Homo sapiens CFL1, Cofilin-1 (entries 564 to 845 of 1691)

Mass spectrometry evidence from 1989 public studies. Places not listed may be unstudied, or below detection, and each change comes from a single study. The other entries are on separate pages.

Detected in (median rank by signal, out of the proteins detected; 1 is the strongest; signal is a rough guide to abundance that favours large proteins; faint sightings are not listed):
- paraganglioma — rank 75 of 3500 (1 study)
- white matter — rank 57 of 2000 (6 studies, 34 to 130)
- stratum corneum — rank 76 of 3500 (1 study)
- HaCaT cells — rank 62 of 2300 (10 studies, middle half 25 to 81)
- SNU-C5 cells (Homo sapiens with Escherichia coli) — rank 120 of 9100 (1 study)
- skin tumor — rank 76 of 3500 (2 studies, 18 to 140)
- 1321N1 cells — rank 140 of 11000 (1 study)
- SW480 and SW620 cells — rank 79 of 3700 (1 study)
- GP2d cells — rank 100 of 6200 (1 study)
- C3A cells — rank 77 of 3400 (1 study)
- GSC456 glioblastoma stem cells — rank 110 of 7000 (1 study)
- T-ALL cells — rank 92 of 4800 (2 studies, 11 to 170)
- SNU-C5 cells — rank 120 of 8000 (1 study)
- bone marrow reticulocytes — rank 56 of 1700 (1 study)
- endometrium — rank 85 of 4000 (1 study)
- pancreatic duct-like organoids — rank 98 of 5200 (2 studies, 34 to 160)
- iPSC-derived cardiac cells — rank 110 of 6800 (1 study)
- induced pluripotent stem cells — rank 110 of 7000 (20 studies, middle half 48 to 180)
- Caki-2 cells — rank 62 of 2100 (2 studies, 51 to 74)
- stem cell-derived cardiomyocyte aggregates — rank 86 of 4000 (1 study)
- ERα-CALUX cells — rank 94 of 4700 (1 study)
- mesenchymal stem cells — rank 95 of 4800 (4 studies, 31 to 210)
- pancreatic β-like cell spheroids — rank 67 of 2400 (1 study)
- Huh7 cells (Homo sapiens with Dengue virus) — rank 59 of 1800 (1 study)
- NCI-H1568 cells — rank 120 of 7200 (1 study)
- SK-MEL-239 cells — rank 95 of 4700 (1 study)
- Calu-3 cells (Homo sapiens with Severe acute respiratory syndrome coronavirus 2) — rank 120 of 7400 (4 studies, 30 to 180)
- SGBS preadipocytes — rank 71 of 2600 (1 study)
- gingival crevicular fluid (Homo sapiens with microbial community) — rank 69 of 2500 (1 study)
- spinal cord — rank 40 of 820 (1 study)
- iPSC-derived skeletal muscle cells — rank 48 of 1200 (1 study)
- placenta barrier model — rank 120 of 7000 (1 study)
- Huh1 cells — rank 110 of 5900 (2 studies, 32 to 190)
- brown adipocytes — rank 79 of 3100 (1 study)
- LN-229 cells — rank 64 of 2000 (2 studies, 40 to 87)
- temporal cortex — rank 100 of 4800 (2 studies, 84 to 120)
- glioma stem cells — rank 120 of 7000 (3 studies, 22 to 150)
- SK-MEL-28 cells — rank 120 of 7000 (2 studies, 110 to 130)
- skin mast cells — rank 79 of 2900 (1 study)
- HCC38 cells — rank 46 of 960 (1 study)
- pancreatic tumor stroma — rank 65 of 1900 (1 study)
- arterial media — rank 39 of 670 (1 study)
- iPSC-derived podocytes — rank 88 of 3400 (1 study)
- rectal cancer — rank 96 of 4000 (1 study)
- diffuse intrinsic pontine glioma cells — rank 79 of 2600 (1 study)
- HEL cells — rank 120 of 5500 (1 study)
- dentate gyrus — rank 110 of 4900 (1 study)
- HCT-15 cells — rank 120 of 5900 (2 studies, 76 to 160)
- chorionic villus — rank 41 of 680 (1 study)
- cardiac organoids — rank 110 of 5000 (2 studies, 50 to 170)
- HCA2 fibroblasts — rank 71 of 2000 (1 study)
- intestine — rank 78 of 2400 (2 studies, 43 to 110)
- reticulocytes — rank 55 of 1200 (1 study)
- WI-38 cells — rank 81 of 2500 (1 study)
- Caco-2 cells (Homo sapiens with Severe acute respiratory syndrome coronavirus 2) — rank 120 of 5100 (4 studies, 59 to 140)
- H1688 cells — rank 76 of 2200 (1 study)
- MDA-MB-415 cells — rank 100 of 4000 (1 study)
- lung — rank 91 of 3100 (9 studies, middle half 53 to 100)
- A673 cells — rank 130 of 5900 (2 studies, 120 to 130)
- WM989-A6-G3 cells — rank 28 of 280 (1 study)
- NCI-H660 cells — rank 160 of 9500 (1 study)
- cerebellum — rank 100 of 3700 (5 studies, 56 to 120)
- H1975 cells — rank 93 of 3000 (1 study)
- MKN45 cells — rank 84 of 2400 (1 study)
- brain — rank 110 of 3800 (7 studies, 35 to 660)
- skeletal muscle myotubes — rank 100 of 3400 (2 studies, 20 to 180)
- occipital cortex — rank 110 of 3800 (1 study)
- LNCaP cells — rank 120 of 5000 (8 studies, middle half 82 to 180)
- ovarian carcinoma — rank 120 of 4400 (1 study)
- BT12 cells — rank 85 of 2400 (1 study)
- right ventricle myocardium — rank 90 of 2600 (1 study)
- gastric tumor tissue — rank 68 of 1500 (1 study)
- KM12 cells — rank 130 of 5500 (2 studies, 79 to 180)
- C-28/I2 cells — rank 110 of 3800 (1 study)
- HAP1 cells — rank 150 of 7000 (10 studies, middle half 78 to 210)
- esophageal epithelium — rank 90 of 2500 (1 study)
- HEK293T cells (Homo sapiens with Human immunodeficiency virus 1) — rank 51 of 800 (1 study)
- TEX cells — rank 150 of 6800 (1 study)
- A549 cells (Homo sapiens with Human adenovirus C serotype 5) — rank 140 of 5600 (1 study)
- Tig120 fibroblasts — rank 110 of 3500 (1 study)
- 293T cells (Homo sapiens with Severe acute respiratory syndrome coronavirus 2) — rank 160 of 7600 (1 study)
- epiretinal membrane — rank 62 of 1200 (1 study)
- HFFF2 cells (Homo sapiens with Human betaherpesvirus 5) — rank 150 of 6800 (1 study)
- amnion — rank 85 of 2100 (1 study)
- ABC-1 cells — rank 110 of 3300 (1 study)
- KYSE-270 cells — rank 170 of 8300 (1 study)
- BPH1 cells — rank 74 of 1600 (1 study)
- breast cell lines — rank 91 of 2300 (1 study)
- Expi293F cells — rank 110 of 3400 (1 study)
- colon — rank 99 of 2700 (11 studies, middle half 42 to 120)
- tumor — rank 150 of 6200 (1 study)
- medulla oblongata — rank 100 of 2900 (1 study)
- bladder cancer cell lines — rank 130 of 4900 (1 study)
- UM-UC-3 cells — rank 120 of 4100 (2 studies, 51 to 200)
- HPNE cells — rank 99 of 2600 (2 studies, 81 to 120)
- fibroblasts (Homo sapiens with human cytomegalovirus) — rank 160 of 6600 (1 study)
- Burkitt lymphoma tumor — rank 140 of 4900 (1 study)
- iPSC-derived neuronal cells — rank 170 of 7600 (1 study)
- KBM-7 cells — rank 170 of 7500 (1 study)
- meningioma — rank 79 of 1600 (2 studies, 33 to 120)
- anterior lens capsule — rank 150 of 5500 (1 study)
- pericytes (Homo sapiens with Severe acute respiratory syndrome coronavirus 2) — rank 160 of 6500 (1 study)
- HCC827 cells — rank 130 of 4500 (2 studies, 82 to 180)
- dental pulp — rank 59 of 870 (1 study)
- duodenum — rank 73 of 1300 (2 studies, 40 to 110)
- choroid plexus organoids — rank 160 of 6300 (1 study)
- tonsil — rank 120 of 3600 (2 studies, 24 to 220)
- RC-K8 cells — rank 180 of 7800 (1 study)
- CuFi-5 cells — rank 120 of 3700 (1 study)
- bronchoalveolar lavage fluid — rank 87 of 1800 (5 studies, 63 to 260)
- LM2 cells — rank 180 of 7400 (1 study)
- prostate cancer cells — rank 140 of 4500 (4 studies, 40 to 210)
- ReN-derived astrocytes — rank 99 of 2300 (1 study)
- LUHMES cells — rank 140 of 4700 (2 studies, 140 to 150)
- honeycomb cyst airway — rank 120 of 3500 (1 study)
- epithelium overlying fibroblastic foci — rank 100 of 2500 (1 study)
- Patu-T cells — rank 110 of 2800 (1 study)
- OV231 cells — rank 180 of 7200 (1 study)
- UPMM3 cells — rank 120 of 3200 (1 study)
- HaCaT cells (Homo sapiens with Human alphaherpesvirus 1) — rank 160 of 5800 (1 study)
- SUIT-2.028 cells — rank 87 of 1700 (1 study)
- BT-20 cells — rank 160 of 6000 (2 studies, 120 to 200)
- Huh7 cells (Homo sapiens with Severe acute respiratory syndrome coronavirus 2) — rank 160 of 5900 (2 studies, 32 to 290)
- patient-derived tumoroids — rank 170 of 6600 (1 study)
- differentiated neurons — rank 120 of 3200 (1 study)
- sonicate fluid — rank 92 of 1900 (2 studies, 49 to 140)
- prostate — rank 110 of 2500 (5 studies, 45 to 180)
- embryo — rank 76 of 1200 (1 study)
- 3D bone model — rank 130 of 3300 (1 study)
- adrenal medulla — rank 110 of 2400 (1 study)
- parietal cortex — rank 140 of 3700 (1 study)
- left atrium — rank 160 of 5300 (1 study)
- lung airway cells — rank 86 of 1500 (1 study)
- astrocytes — rank 140 of 4000 (3 studies, 82 to 250)
- SF188 cells — rank 120 of 2800 (1 study)
- C-33 A cells — rank 84 of 1400 (1 study)
- ocular surface — rank 91 of 1600 (1 study)
- abdominal aorta — rank 56 of 600 (1 study)
- H1944 cells — rank 120 of 2700 (1 study)
- adipose tissue mast cells — rank 130 of 3000 (1 study)
- outer foreskin — rank 57 of 600 (1 study)
- primary hepatocytes — rank 160 of 4900 (3 studies, 160 to 220)
- MCF7-TR cells — rank 84 of 1300 (1 study)
- nasal secretions — rank 88 of 1400 (1 study)
- exocrine pancreas parenchyma — rank 120 of 2500 (1 study)
- cancer cell lines — rank 200 of 6900 (2 studies, 120 to 280)
- breast tumor — rank 140 of 3200 (9 studies, middle half 64 to 200)
- breast lobules — rank 73 of 900 (1 study)
- maternal-fetal contact region — rank 85 of 1200 (1 study)
- NUGC-4 cells — rank 120 of 2300 (1 study)
- tear fluid — rank 110 of 2100 (8 studies, middle half 74 to 150)
- LNCaP-abl cells — rank 110 of 1900 (1 study)
- esophagus — rank 130 of 2800 (6 studies, 89 to 250)
- pancreatic neuroendocrine neoplasm — rank 210 of 7000 (1 study)
- 92-1 cells — rank 140 of 2900 (1 study)
- cancer-associated fibroblasts — rank 200 of 6700 (2 studies, 95 to 310)
- H292 cells — rank 100 of 1700 (1 study)
- epidermal keratinocytes — rank 140 of 2900 (3 studies, 7 to 250)
- gastric tumor stroma — rank 99 of 1500 (1 study)
- stem cell-derived cerebral organoids — rank 190 of 5600 (1 study)
- medulla-derived Silk-Ovarioids — rank 61 of 580 (1 study)
- pericytes (Homo sapiens with Human immunodeficiency virus 1 with Severe acute respiratory syndrome coronavirus 2) — rank 200 of 6500 (1 study)
- UPMD2 cells — rank 140 of 3200 (1 study)
- vestibular schwannoma — rank 59 of 530 (1 study)
- OKF6/TERT1 cells — rank 160 of 4100 (1 study)
- RT-112 cells — rank 130 of 2600 (2 studies, 24 to 240)
- cortex-derived Silk-Ovarioids — rank 62 of 580 (1 study)
- red blood cells — rank 57 of 490 (9 studies, middle half 52 to 99)
- pelvis bone marrow — rank 190 of 5500 (1 study)
- RH36 cells — rank 170 of 4300 (1 study)
- cartilage chondrocytes — rank 140 of 3100 (1 study)
- inner foreskin — rank 63 of 580 (1 study)
- olfactory mucosa — rank 150 of 3300 (1 study)
- bile duct — rank 140 of 2800 (2 studies, 60 to 220)
- tear fluid and conjunctival cells — rank 88 of 1100 (1 study)
- breast — rank 130 of 2300 (6 studies, 40 to 230)
- kidney cortex — rank 150 of 3100 (3 studies, 140 to 250)
- prefrontal cortex — rank 110 of 1600 (3 studies, 90 to 140)
- bone marrow mesenchymal stem cells — rank 170 of 4000 (3 studies, 28 to 650)
- pheochromocytoma cells — rank 160 of 3600 (1 study)
- UPMM2 cells — rank 150 of 3000 (1 study)
- ileal surface epithelium — rank 88 of 1100 (1 study)
- placental villi (Homo sapiens with Zika virus) — rank 150 of 3200 (1 study)
- hepatocyte spheroids — rank 150 of 3200 (3 studies, 77 to 190)
- bone marrow mesenchymal stromal cells — rank 190 of 4800 (2 studies, 52 to 330)
- NCI-H929 cells — rank 250 of 8500 (1 study)
- right atrium — rank 200 of 5200 (2 studies, 190 to 210)
- iPS cells — rank 160 of 3400 (5 studies, 11 to 170)
- embryonic stem cells — rank 230 of 7100 (6 studies, 31 to 830)
- ovary — rank 170 of 3600 (2 studies, 110 to 220)
- skin — rank 120 of 1800 (17 studies, middle half 100 to 190)
- subcutaneous adipose tissue — rank 160 of 3100 (4 studies, 110 to 560)
- retinal pigment epithelium — rank 240 of 7100 (1 study)
- urinary bladder — rank 160 of 3100 (2 studies, 51 to 260)
- bone marrow plasma cells — rank 200 of 4900 (2 studies, 170 to 220)
- RMG-1 cells — rank 140 of 2500 (1 study)
- mesangial cells — rank 240 of 6800 (1 study)
- proximal tubular epithelial cells — rank 230 of 6400 (1 study)
- nasal mucosa — rank 140 of 2400 (2 studies, 86 to 200)
- coronary artery — rank 85 of 880 (1 study)
- neural retina — rank 82 of 810 (1 study)
- meninges — rank 150 of 2800 (2 studies, 37 to 270)
- astrocytes (Homo sapiens with Severe acute respiratory syndrome coronavirus 2) — rank 220 of 5600 (1 study)
- left ventricle myocardium — rank 150 of 2700 (3 studies, 110 to 1700)
- K029A cells — rank 240 of 6600 (1 study)
- 1BR3-hTERT cells — rank 260 of 7400 (1 study)
- RD cells (Homo sapiens with Enterovirus A71) — rank 150 of 2600 (1 study)
- UMRC-2 cells — rank 150 of 2400 (1 study)
- OMM2.3 cells — rank 180 of 3300 (1 study)
- synovial membrane — rank 260 of 7000 (1 study)
- saliva (microbial community with Homo sapiens) — rank 110 of 1200 (2 studies, 96 to 120)
- pancreatic islets — rank 210 of 4700 (3 studies, 120 to 260)
- colon submucosa/wall — rank 170 of 3000 (1 study)
- left ventricle — rank 230 of 5600 (4 studies, 160 to 340)
- kidney tubulointerstitium — rank 260 of 6800 (1 study)
- metastatic pancreatic ductal adenocarcinoma tumor — rank 260 of 7000 (1 study)
- exocrine pancreas — rank 240 of 5800 (2 studies, 200 to 280)
- NCI-H292 cells — rank 140 of 2000 (1 study)
- induced hepatocytes — rank 240 of 5900 (1 study)
- visceral adipose tissue — rank 160 of 2300 (3 studies, 130 to 200)
- SiHa cells — rank 120 of 1400 (1 study)
- osteoblasts — rank 280 of 7100 (1 study)
- alveoli — rank 120 of 1400 (1 study)
- kidney tubules — rank 230 of 5000 (1 study)
- gingival crevicular fluid — rank 99 of 880 (1 study)
- mural thrombus — rank 140 of 1700 (1 study)
- carotid artery — rank 120 of 1200 (2 studies, 91 to 140)
- placental villi — rank 190 of 3200 (1 study)
- embryoid bodies — rank 280 of 7200 (1 study)
- uterine fluid — rank 160 of 2400 (1 study)
- bile — rank 150 of 2000 (2 studies, 100 to 200)
- pancreatic stroma — rank 150 of 2000 (1 study)
- MSTO-211H spheroids — rank 65 of 360 (1 study)
- NB1 cells — rank 320 of 8300 (2 studies, 22 to 610)
- lymph node perfusate — rank 140 of 1500 (1 study)
- Calu-3 cells — rank 300 of 7400 (2 studies, 150 to 450)
- semen — rank 120 of 1300 (2 studies, 44 to 200)
- right atrial appendage — rank 220 of 3900 (1 study)
- HFFF-TERT fibroblasts (Homo sapiens with Human betaherpesvirus 5) — rank 300 of 7000 (2 studies, 210 to 400)
- placenta — rank 150 of 1600 (3 studies, 37 to 220)
- astrocytes (Homo sapiens with Human immunodeficiency virus 1 with Severe acute respiratory syndrome coronavirus 2) — rank 280 of 5600 (1 study)
- epidermis — rank 140 of 1400 (4 studies, 73 to 260)
- acute myeloid leukemia cells — rank 250 of 4300 (1 study)
- sural nerve — rank 120 of 920 (1 study)
- inner limiting membrane — rank 99 of 670 (1 study)
- carotid atherosclerotic plaque — rank 210 of 3000 (2 studies, 160 to 260)
- kidney stone — rank 79 of 400 (1 study)
- kidney — rank 210 of 2700 (10 studies, middle half 160 to 270)
- perirhinal cortex — rank 280 of 4900 (1 study)
- sputum — rank 120 of 960 (5 studies, 76 to 170)
- Huh7 cells (Homo sapiens with SARS coronavirus) — rank 320 of 6500 (1 study)
- craniopharyngioma — rank 240 of 3600 (1 study)
- liver — rank 280 of 4700 (21 studies, middle half 160 to 480)
- upper respiratory tract swabs (Homo sapiens with Severe acute respiratory syndrome coronavirus 2) — rank 140 of 1200 (1 study)
- brainstem — rank 260 of 4000 (1 study)
- buccal epithelial cells — rank 86 of 440 (1 study)
- oocytes — rank 180 of 1900 (1 study)
- aortic valve — rank 260 of 3800 (1 study)
- dermis — rank 170 of 1800 (2 studies, 160 to 190)
- pericytes — rank 340 of 6500 (1 study)
- cortical plate — rank 210 of 2600 (1 study)
- blood — rank 130 of 950 (3 studies, 130 to 170)
- internal thoracic artery endothelial cells — rank 230 of 3000 (1 study)
- glomerulus — rank 170 of 1600 (6 studies, 120 to 520)
- air-liquid interface bronchial epithelial cultures (Homo sapiens with Rhinovirus C) — rank 190 of 1900 (1 study)
- 1411H cells — rank 200 of 2100 (1 study)
- adipocytes — rank 260 of 3700 (2 studies, 140 to 380)
- bronchoalveolar lavage fluid (Homo sapiens with Severe acute respiratory syndrome coronavirus 2) — rank 120 of 720 (1 study)
- iris — rank 230 of 2800 (1 study)
- MDA-MB-435 cells — rank 200 of 2000 (1 study)
- cervix — rank 94 of 460 (1 study)
- liver microtissues — rank 160 of 1300 (1 study)
- IMR-90 cells — rank 390 of 7500 (1 study)
- NCM460 cells — rank 160 of 1300 (1 study)
- sperm — rank 230 of 2600 (9 studies, middle half 140 to 400)
- glomeruli — rank 160 of 1200 (4 studies, 130 to 160)
- small airway — rank 240 of 2600 (1 study)
- vertebra bone marrow — rank 340 of 5400 (1 study)
- thrombus — rank 190 of 1800 (2 studies, 93 to 300)
- drain fluid — rank 180 of 1500 (1 study)
- H460 cells — rank 320 of 4800 (2 studies, 240 to 400)
- pancreas — rank 280 of 3600 (6 studies, 130 to 2800)